Title: Rv3237c Conserved protein in Mycobacterium tuberculosis

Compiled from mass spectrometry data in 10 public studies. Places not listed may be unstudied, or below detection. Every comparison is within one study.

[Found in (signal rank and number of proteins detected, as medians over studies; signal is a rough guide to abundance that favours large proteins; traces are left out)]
- cultured cells | #1100 of 2100 (9 studies, middle half 590 to 1200)

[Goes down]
- corramycin (0.125x MIC, 5 d) vs DMSO — Mycobacterium tuberculosis H37Ra cells grown in 7H9 medium with OADC — 1.9× (n=4)
- acid stress pH 4.5 vs pH 6.5 — culture filtrate of Mycobacterium tuberculosis clinical isolate S169 cultures — 2.7× (n=3)